Spn77Bc – GH21475p in Drosophila melanogaster

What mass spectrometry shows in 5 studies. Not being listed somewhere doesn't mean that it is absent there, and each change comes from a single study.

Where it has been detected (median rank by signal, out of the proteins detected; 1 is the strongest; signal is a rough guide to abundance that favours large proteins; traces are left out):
* whole body	rank 240 of 4300 (2 studies, 130 to 340)
* male accessory gland	rank 720 of 1500 (1 study)
* female reproductive tract	rank 790 of 1700 (1 study)
* testis	rank 2600 of 5700 (1 study)

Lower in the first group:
* dissected guts of adult female Drosophila melanogaster; P. entomophila infection (16 h) vs uninfected: 3.4-fold (n=5)